## Caenorhabditis elegans NADPH:adrenodoxin oxidoreductase, mitochondrial (CELE_Y62E10A.6)

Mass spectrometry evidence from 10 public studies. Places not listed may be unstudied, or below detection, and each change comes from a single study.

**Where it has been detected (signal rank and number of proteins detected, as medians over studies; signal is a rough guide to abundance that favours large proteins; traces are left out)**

whole organism  no. 2200 of 5200 (2 studies, 2000 to 2400)
young adult  no. 2500 of 5200 (2 studies, 1500 to 3500)
whole animal  no. 2700 of 5000 (3 studies, 2200 to 3000)
whole body  no. 2900 of 5100 (3 studies, 2600 to 3000)

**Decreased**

day 5 vs day 1 of adulthood, wild type — whole adult C. elegans worms — 1.9× (n=4)

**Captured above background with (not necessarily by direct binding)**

anti-Lys48-linked polyubiquitin IP vs anti-FLAG control IP — immunoprecipitates from wild-type Caenorhabditis elegans at day 5 of adulthood — quantified only in K48 polyUb IP (n=3)